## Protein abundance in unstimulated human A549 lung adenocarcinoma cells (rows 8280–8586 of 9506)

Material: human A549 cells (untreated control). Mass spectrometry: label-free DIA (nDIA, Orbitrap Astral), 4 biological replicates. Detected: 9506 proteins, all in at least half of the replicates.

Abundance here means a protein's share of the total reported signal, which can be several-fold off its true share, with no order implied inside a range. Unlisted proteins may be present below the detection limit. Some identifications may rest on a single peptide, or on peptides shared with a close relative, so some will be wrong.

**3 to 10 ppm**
APBA2 Amyloid-beta A4 precursor protein-binding family A member 2 [Q99767]
ARNT2 Aryl hydrocarbon receptor nuclear translocator 2 [Q9HBZ2]
ATP7B Copper-transporting ATPase 2 [P35670]
B3GNT2 N-acetyllactosaminide beta-1,3-N-acetylglucosaminyltransferase 2 [Q9NY97]
BCOR BCL-6 corepressor [Q6W2J9]
BMAL1 Basic helix-loop-helix ARNT-like protein 1 [O00327]
BRSK2 Serine/threonine-protein kinase BRSK2 [Q8IWQ3]
BTBD9 BTB/POZ domain-containing protein 9 [Q96Q07]
C2CD2 C2 domain-containing protein 2 [Q9Y426]
CASP8AP2 CASP8-associated protein 2 [Q9UKL3]
CEBPA CCAAT/enhancer-binding protein alpha [P49715]
CENPT Centromere protein T [Q96BT3]
CEP72 Centrosomal protein of 72 kDa [Q9P209]
CIBAR1 CBY1-interacting BAR domain-containing protein 1 [A1XBS5]
CMTM8 CKLF-like MARVEL transmembrane domain-containing protein 8 [Q8IZV2]
COL4A1 Collagen alpha-1(IV) chain [P02462]
COP1 E3 ubiquitin-protein ligase COP1 [Q8NHY2]
CTSF Cathepsin F [Q9UBX1]
DCDC1 Doublecortin domain-containing protein 1 [M0R2J8]
ELK1 ETS domain-containing protein Elk-1 [P19419]
FAHD2B Oxaloacetate tautomerase FAHD2B, mitochondrial [Q6P2I3]
FNIP2 Folliculin-interacting protein 2 [Q9P278]
FRMD3 FERM domain-containing protein 3 [A2A2Y4]
FZR1 Fizzy-related protein homolog [Q9UM11]
HCN2 Potassium/sodium hyperpolarization-activated cyclic nucleotide-gated channel 2 [Q9UL51]
HOXB7 Homeobox protein Hox-B7 [P09629]
HSPBAP1 HSPB1-associated protein 1 [Q96EW2]
IMMP2L Mitochondrial inner membrane protease subunit 2 [Q96T52]
JMJD7 Bifunctional peptidase and (3S)-lysyl hydroxylase JMJD7 [P0C870]
LRFN1 Leucine-rich repeat and fibronectin type III domain-containing protein 1 [Q9P244]
MAP2K5 Dual specificity mitogen-activated protein kinase kinase 5 [Q13163]
MBTPS1 Membrane-bound transcription factor site-1 protease [Q14703]
MIB2 E3 ubiquitin-protein ligase MIB2 [Q96AX9]
MIER3 Mesoderm induction early response protein 3 [Q7Z3K6]
NFKBIL1 NF-kappa-B inhibitor-like protein 1 [Q9UBC1]
NR4A1 Nuclear receptor subfamily 4immunitygroup A member 1 [P22736]
PCSK5 Proprotein convertase subtilisin/kexin type 5 [Q92824]
PITPNC1 Cytoplasmic phosphatidylinositol transfer protein 1 [Q9UKF7]
PLEKHA3 Pleckstrin homology domain-containing family A member 3 [Q9HB20]
RAB15 Ras-related protein Rab-15 [P59190]
RAB40B Ras-related protein Rab-40B [Q12829]
RAD54L2 Helicase ARIP4 [Q9Y4B4]
RUNX1 Runt-related transcription factor 1 [Q01196]
SERGEF Secretion-regulating guanine nucleotide exchange factor [Q9UGK8]
SERPINI1 Neuroserpin [Q99574]
SINHCAF SIN3-HDAC complex-associated factor [Q9NP50]
SLC16A13 Monocarboxylate transporter 13 [Q7RTY0]
SLC6A9 Sodium- and chloride-dependent glycine transporter 1 [P48067]
SLX4 Structure-specific endonuclease subunit SLX4 [Q8IY92]
SMPDL3B Acid sphingomyelinase-like phosphodiesterase 3b [Q92485]
SNX13 Sorting nexin-13 [Q9Y5W8]
STAT4 Signal transducer and activator of transcription 4 [Q14765]
STOML1 Stomatin-like protein 1 [Q9UBI4]
TBC1D31 TBC1 domain family member 31 [Q96DN5]
TEPSIN AP-4 complex accessory subunit Tepsin [Q96N21]
THUMPD2 U6 snRNA (guanine-N(2))-methyltransferase THUMPD2 [Q9BTF0]
TIGD2 Tigger transposable element-derived protein 2 [Q4W5G0]
TMEM175 Endosomal/lysosomal proton channel TMEM175 [Q9BSA9]
TNIK TRAF2 and NCK-interacting protein kinase [Q9UKE5]
TTN Titin [Q8WZ42]
YJU2B Probable splicing factor YJU2B [P13994]
ZFYVE21 Zinc finger FYVE domain-containing protein 21 [Q9BQ24]
ZKSCAN8 Zinc finger protein with KRAB and SCAN domains 8 [Q15776]
ZNF280B Zinc finger protein 280B [Q86YH2]
ZNF581 Zinc finger protein 581 [Q9P0T4]
ZNG1C/ZNG1E Zinc-regulated GTPase metalloprotein activator 1C [Q5JTY5]

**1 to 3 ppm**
AASDH Beta-alanine-activating enzyme [Q4L235]
ACCS 1-aminocyclopropane-1-carboxylate synthase-like protein 1 [Q96QU6]
ADGRA3 Adhesion G protein-coupled receptor A3 [Q8IWK6]
ADGRF4 Adhesion G protein-coupled receptor F4 [Q8IZF3]
ADGRG2 Adhesion G-protein coupled receptor G2 [Q8IZP9]
AIF1L Allograft inflammatory factor 1-like [Q9BQI0]
AMMECR1L AMMECR1-like protein [Q6DCA0]
AMOTL1 Angiomotin-like protein 1 [Q8IY63]
ANGEL1 Protein angel homolog 1 [Q9UNK9]
ANKRD22 Ankyrin repeat domain-containing protein 22 [Q5VYY1]
ANKRD39 Ankyrin repeat domain-containing protein 39 [Q53RE8]
ANKRD44 Serine/threonine-protein phosphatase 6 regulatory ankyrin repeat subunit B [Q8N8A2]
ANKS6 Ankyrin repeat and SAM domain-containing protein 6 [Q68DC2]
APBB1IP Amyloid beta A4 precursor protein-binding family B member 1-interacting protein [Q7Z5R6]
ARHGAP42 Rho GTPase-activating protein 42 [A6NI28]
ARSD Arylsulfatase D [P51689]
ASB8 Ankyrin repeat and SOCS box protein 8 [Q9H765]
ATAT1 Alpha-tubulin N-acetyltransferase 1 [Q5SQI0]
ATF6 Cyclic AMP-dependent transcription factor ATF-6 alpha [P18850]
ATF6B Cyclic AMP-dependent transcription factor ATF-6 beta [Q99941]
ATP13A2 Polyamine-transporting ATPase 13A2 [Q9NQ11]
ATXN1 Ataxin-1 [P54253]
B3GNTL1 Queuosine-tRNA galactosyltransferase [Q67FW5]
BACH1 Transcription regulator protein BACH1 [O14867]
BATF3 Basic leucine zipper transcriptional factor ATF-like 3 [Q9NR55]
BBS1 BBSome complex member BBS1 [Q8NFJ9]
BBS9 Protein PTHB1 [Q3SYG4]
BCL9 B-cell CLL/lymphoma 9 protein [O00512]
BCLAF3 BCLAF1 and THRAP3 family member 3 [A2AJT9]
BDKRB2 B2 bradykinin receptor [P30411]
BFAR Bifunctional apoptosis regulator [Q9NZS9]
BLOC1S6 Biogenesis of lysosome-related organelles complex 1 subunit 6 [Q9UL45]
BLTP1 Bridge-like lipid transfer protein family member 1 [Q2LD37]
BMI1 Polycomb complex protein BMI-1 [P35226]
BMPR1A Bone morphogenetic protein receptor type-1A [P36894]
C15orf39 Uncharacterized protein C15orf39 [Q6ZRI6]
CARD8 Caspase recruitment domain-containing protein 8 [Q9Y2G2]
CBX2 Chromobox protein homolog 2 [Q14781]
CCDC88B Coiled-coil domain-containing protein 88B [A6NC98]
CCNL2 Cyclin-L2 [Q96S94]
CCNQ Cyclin-Q [Q8N1B3]
CCNT2 Cyclin-T2 [O60583]
CD40 Tumor necrosis factor receptor superfamily member 5 [P25942]
CELSR2 Cadherin EGF LAG seven-pass G-type receptor 2 [Q9HCU4]
CEMIP Cell migration-inducing and hyaluronan-binding protein [Q8WUJ3]
CENPP Centromere protein P [Q6IPU0]
CEP152 Centrosomal protein of 152 kDa [O94986]
CEP83 Centrosomal protein of 83 kDa [Q9Y592]
CEP95 Centrosomal protein of 95 kDa [Q96GE4]
CGRRF1 Cell growth regulator with RING finger domain protein 1 [Q99675]
CLOCK Circadian locomoter output cycles protein kaput [O15516]
CNK3/IPCEF1 CNK3/IPCEF1 fusion protein [G9CGD6]
CNNM1 Metal transporter CNNM1 [Q9NRU3]
CNTRL Centriolin [Q7Z7A1]
CNTROB Centrobin [Q8N137]
COA8 Cytochrome c oxidase assembly factor 8 [Q96IL0]
CPEB4 Cytoplasmic polyadenylation element-binding protein 4 [Q17RY0]
CPTP Ceramide-1-phosphate transfer protein [Q5TA50]
CSPP1 Centrosome and spindle pole-associated protein 1 [Q1MSJ5]
CXCL16 C-X-C motif chemokine 16 [Q9H2A7]
CYB5D2 Neuferricin [Q8WUJ1]
CYP2U1 Cytochrome P450 2U1 [Q7Z449]
CYP4F12 Cytochrome P450 4F12 [Q9HCS2]
DDIT4 DNA damage-inducible transcript 4 protein [Q9NX09]
DMTF1 Cyclin-D-binding Myb-like transcription factor 1 [Q9Y222]
DNAL1 Dynein axonemal light chain 1 [Q4LDG9]
DONSON Protein downstream neighbor of Son [Q9NYP3]
DOP1A Protein DOP1A [Q5JWR5]
DPH7 Diphthine methyltransferase [Q9BTV6]
DUSP16 Dual specificity protein phosphatase 16 [Q9BY84]
EDARADD Ectodysplasin-A receptor-associated adapter protein [Q8WWZ3]
EFCAB14 EF-hand calcium-binding domain-containing protein 14 [O75071]
EFR3B Protein EFR3 homolog B [Q9Y2G0]
EIF4EBP2 Eukaryotic translation initiation factor 4E-binding protein 2 [Q13542]
ELFN2 Protein phosphatase 1 regulatory subunit 29 [Q5R3F8]
EPB41L4B Band 4.1-like protein 4B [Q9H329]
ESAM Endothelial cell-selective adhesion molecule [Q96AP7]
FAM111A Serine protease FAM111A [Q96PZ2]
FAM118A Protein FAM118A [Q9NWS6]
FAM161A Protein FAM161A [Q3B820]
FAM161B Protein FAM161B [Q96MY7]
FAM167A Protein FAM167A [Q96KS9]
FAM185A Protein FAM185A [Q8N0U4]
FANCE Fanconi anemia group E protein [Q9HB96]
FBXL2 F-box/LRR-repeat protein 2 [Q9UKC9]
FBXO5 F-box only protein 5 [Q9UKT4]
FBXW2 F-box/WD repeat-containing protein 2 [Q9UKT8]
FBXW4 F-box/WD repeat-containing protein 4 [P57775]
FIGN Fidgetin [Q5HY92]
FMN1 Formin-1 [Q68DA7]
FOXJ2 Forkhead box protein J2 [Q9P0K8]
FOXRED2 FAD-dependent oxidoreductase domain-containing protein 2 [Q8IWF2]
FRK Tyrosine-protein kinase FRK [P42685]
FUNDC1 FUN14 domain-containing protein 1 [Q8IVP5]
GALNT11 Polypeptide N-acetylgalactosaminyltransferase 11 [Q8NCW6]
GAS2L1 GAS2-like protein 1 [Q99501]
GLRX2 Glutaredoxin-2, mitochondrial [Q9NS18]
GMCL1 Germ cell-less protein-like 1 [Q96IK5]
GNPTAB N-acetylglucosamine-1-phosphotransferase subunits alpha/beta [Q3T906]
GRK5 G protein-coupled receptor kinase 5 [P34947]
GRPEL2 GrpE protein homolog 2, mitochondrial [Q8TAA5]
GTF2H5 General transcription factor IIH subunit 5 [Q6ZYL4]
HPD 4-hydroxyphenylpyruvate dioxygenase [P32754]
HROB Homologous recombination OB-fold protein [Q8N3J3]
IL1R1 Interleukin-1 receptor type 1 [P14778]
ING1 Inhibitor of growth protein 1 [Q9UK53]
ITGB1BP1 Integrin beta-1-binding protein 1 [O14713]
KATNBL1 KATNB1-like protein 1 [Q9H079]
KATNIP Katanin-interacting protein [O60303]
KAZN Kazrin [Q674X7]
KBTBD6 Kelch repeat and BTB domain-containing protein 6 [Q86V97]
KCTD11 BTB/POZ domain-containing protein KCTD11 [Q693B1]
KCTD17 BTB/POZ domain-containing protein KCTD17 [Q8N5Z5]
KCTD6 BTB/POZ domain-containing protein KCTD6 [Q8NC69]
KDM4C Lysine-specific demethylase 4C [Q9H3R0]
KLHDC10 Kelch domain-containing protein 10 [Q6PID8]
KLHL18 Kelch-like protein 18 [O94889]
KLHL8 Kelch-like protein 8 [Q9P2G9]
KPTN KICSTOR complex protein kaptin [Q9Y664]
KRT4 Keratin, type II cytoskeletal 4 [P19013]
LDOC1 Protein LDOC1 [O95751]
LRRC4B Leucine-rich repeat-containing protein 4B [Q9NT99]
LSM11 U7 snRNA-associated Sm-like protein LSm11 [P83369]
MACIR Macrophage immunometabolism regulator [Q96GV9]
MAP3K5 Mitogen-activated protein kinase kinase kinase 5 [Q99683]
MAPKAPK5 MAP kinase-activated protein kinase 5 [Q8IW41]
MARCHF7 E3 ubiquitin-protein ligase MARCHF7 [Q9H992]
MBTD1 MBT domain-containing protein 1 [Q05BQ5]
METTL22 Methyltransferase-like protein 22 [Q9BUU2]
MFSD8 Major facilitator superfamily domain-containing protein 8 [Q8NHS3]
MICU3 Calcium uptake protein 3, mitochondrial [Q86XE3]
MKS1 Tectonic-like complex member MKS1 [Q9NXB0]
MMADHC Cobalamin trafficking protein CblD [Q9H3L0]
MNX1 Motor neuron and pancreas homeobox protein 1 [P50219]
MRAS Ras-related protein M-Ras [O14807]
MTMR4 Phosphatidylinositol-3,5-bisphosphate 3-phosphatase MTMR4 [Q9NYA4]
MUC5B Mucin-5B [Q9HC84]
MVB12B Multivesicular body subunit 12B [Q9H7P6]
N4BP2 NEDD4-binding protein 2 [Q86UW6]
NFIL3 Nuclear factor interleukin-3-regulated protein [Q16649]
NKAPD1 Uncharacterized protein NKAPD1 [Q6ZUT1]
NPRL2 GATOR1 complex protein NPRL2 [Q8WTW4]
ORAI1 Calcium release-activated calcium channel protein 1 [Q96D31]
PAOX Peroxisomal N(1)-acetyl-spermine/spermidine oxidase [Q6QHF9]
PCBP3 Poly(rC)-binding protein 3 [P57721]
PCDHA6 Protocadherin alpha-6 [Q9UN73]
PDE2A cGMP-dependent 3',5'-cyclic phosphodiesterase [O00408]
PEX2 Peroxisome biogenesis factor 2 [P28328]
PGAP1 GPI inositol-deacylase [Q75T13]
PGBD3 PiggyBac transposable element-derived protein 3 [Q8N328]
PHF20 PHD finger protein 20 [Q9BVI0]
PIK3AP1 Phosphoinositide 3-kinase adapter protein 1 [Q6ZUJ8]
PIK3CD Phosphatidylinositol 4,5-bisphosphate 3-kinase catalytic subunit delta isoform [O00329]
PKNOX2 Homeobox protein PKNOX2 [Q96KN3]
PNMA5 Paraneoplastic antigen-like protein 5 [Q96PV4]
POC1A POC1 centriolar protein homolog A [Q8NBT0]
POLR3GL DNA-directed RNA polymerase III subunit RPC7-like [Q9BT43]
PPP1R16A Protein phosphatase 1 regulatory subunit 16A [Q96I34]
PPTC7 Protein phosphatase PTC7 homolog [Q8NI37]
PRKCQ Protein kinase C theta type [Q04759]
PRMT2 Protein arginine N-methyltransferase 2 [P55345]
PRR36 Proline-rich protein 36 [Q9H6K5]
PSENEN Gamma-secretase subunit PEN-2 [Q9NZ42]
PTOV1 Prostate tumor-overexpressed gene 1 protein [Q86YD1]
PUS3 tRNA pseudouridine(38/39) synthase [Q9BZE2]
R3HDM4 R3H domain-containing protein 4 [Q96D70]
RASSF6 Ras association domain-containing protein 6 [Q6ZTQ3]
RC3H2 Roquin-2 [Q9HBD1]
RCN3 Reticulocalbin-3 [Q96D15]
RFXANK DNA-binding protein RFXANK [O14593]
RGPD5 RANBP2-like and GRIP domain-containing protein 5/6 [Q99666]
RHBDD3 Rhomboid domain-containing protein 3 [Q9Y3P4]
RND3 Rho-related GTP-binding protein RhoE [P61587]
RNF216 E3 ubiquitin-protein ligase RNF216 [Q9NWF9]
RNLS Renalase [Q5VYX0]
RPS6KA5 Ribosomal protein S6 kinase alpha-5 [O75582]
RUSC2 AP-4 complex accessory subunit RUSC2 [Q8N2Y8]
SAMTOR S-adenosylmethionine sensor upstream of mTORC1 [Q1RMZ1]
SARAF Store-operated calcium entry-associated regulatory factor [Q96BY9]
SAYSD1 SAYSvFN domain-containing protein 1 [Q9NPB0]
SCAND1 SCAN domain-containing protein 1 [P57086]
SDCCAG8 Serologically defined colon cancer antigen 8 [Q86SQ7]
SFMBT2 Scm-like with four MBT domains protein 2 [Q5VUG0]
SGMS2 Phosphatidylcholine:ceramide cholinephosphotransferase 2 [Q8NHU3]
SH2D3A SH2 domain-containing protein 3A [Q9BRG2]
SH3PXD2A SH3 and PX domain-containing protein 2A [Q5TCZ1]
SIDT2 SID1 transmembrane family member 2 [Q8NBJ9]
SLC23A2 Solute carrier family 23 member 2 [Q9UGH3]
SLC25A14 Brain mitochondrial carrier protein 1 [O95258]
SLC35A1 CMP-sialic acid transporter [P78382]
SLC7A7 Y+L amino acid transporter 1 [Q9UM01]
SLC9A7 Sodium/hydrogen exchanger 7 [Q96T83]
SMOX Spermine oxidase [Q9NWM0]
SNRNP35 U11/U12 small nuclear ribonucleoprotein 35 kDa protein [Q16560]
SS18L2 SS18-like protein 2 [Q9UHA2]
ST3GAL2 CMP-N-acetylneuraminate-beta-galactosamide-alpha-2,3-sialyltransferase 2 [Q16842]
ST3GAL4 CMP-N-acetylneuraminate-beta-galactosamide-alpha-2,3-sialyltransferase 4 [Q11206]
STEAP1 STEAP1 protein [Q9UHE8]
STIL SCL-interrupting locus protein [Q15468]
STX1A Syntaxin-1A [Q16623]
TAF13 Transcription initiation factor TFIID subunit 13 [Q15543]
TBC1D14 TBC1 domain family member 14 [Q9P2M4]
TEAD3 Transcriptional enhancer factor TEF-5 [Q99594]
TEC Tyrosine-protein kinase Tec [P42680]
TFPI2 Tissue factor pathway inhibitor 2 [P48307]
TMEM127 Transmembrane protein 127 [O75204]
TMEM161B Transmembrane protein 161B [Q8NDZ6]
TMEM267 Transmembrane protein 267 [Q0VDI3]
TMEM268 Transmembrane protein 268 [Q5VZI3]
TNK1 Non-receptor tyrosine-protein kinase TNK1 [Q13470]
TNK2 Activated CDC42 kinase 1 [Q07912]
TPST2 Protein-tyrosine sulfotransferase 2 [O60704]
TRAM2 Translocating chain-associated membrane protein 2 [Q15035]
TRERF1 Transcriptional-regulating factor 1 [Q96PN7]
TRPM7 Transient receptor potential cation channel subfamily M member 7 [Q96QT4]
TTC3 E3 ubiquitin-protein ligase TTC3 [P53804]
TTC31 Tetratricopeptide repeat protein 31 [Q49AM3]
TTC39A Tetratricopeptide repeat protein 39A [Q5SRH9]
TTC39B Tetratricopeptide repeat protein 39B [Q5VTQ0]
UBTD1 Ubiquitin domain-containing protein 1 [Q9HAC8]
UGT1A1 UDP-glucuronosyltransferase 1A1 [P22309]
UGT1A7 UDP-glucuronosyltransferase 1A7 [Q9HAW7]
UGT1A9 UDP-glucuronosyltransferase 1A9 [O60656]
UPF3A Regulator of nonsense transcripts 3A [Q9H1J1]
VHL von Hippel-Lindau disease tumor suppressor [P40337]
VWA3A von Willebrand factor A domain-containing protein 3A [A6NCI4]
WASF3 Actin-binding protein WASF3 [Q9UPY6]
WDR83 WD repeat domain-containing protein 83 [Q9BRX9]
WWC2 Protein WWC2 [Q6AWC2]
YY1AP1 YY1-associated protein 1 [Q9H869]
ZBTB4 Zinc finger and BTB domain-containing protein 4 [Q9P1Z0]
ZBTB41 Zinc finger and BTB domain-containing protein 41 [Q5SVQ8]
ZCCHC7 Zinc finger CCHC domain-containing protein 7 [Q8N3Z6]
ZDHHC14 Palmitoyltransferase ZDHHC14 [Q8IZN3]
ZDHHC18 Palmitoyltransferase ZDHHC18 [Q9NUE0]
ZFX Zinc finger X-chromosomal protein [P17010]
ZNF121 Zinc finger protein 121 [P58317]
ZNF14 Zinc finger protein 14 [P17017]
ZNF526 Zinc finger protein 526 [Q8TF50]
ZNF703 Zinc finger protein 703 [Q9H7S9]
ZSCAN21 Zinc finger and SCAN domain-containing protein 21 [Q9Y5A6]